I79_014208 – Putative G-protein coupled receptor 111 in Cricetulus griseus

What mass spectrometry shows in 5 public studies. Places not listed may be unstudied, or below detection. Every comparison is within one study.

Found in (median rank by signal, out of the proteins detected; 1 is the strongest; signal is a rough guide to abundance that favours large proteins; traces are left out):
CHO-K1 cells [#1200 of 3700 (4 studies, 400 to 2600)]
CHO-K1GS cells [#1800 of 4700 (1 study)]

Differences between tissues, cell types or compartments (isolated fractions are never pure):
small extracellular vesicles vs soluble host cell protein, late death phase, in Cricetulus griseus CHO-K1 cells: quantified only in HCP late death (n=2)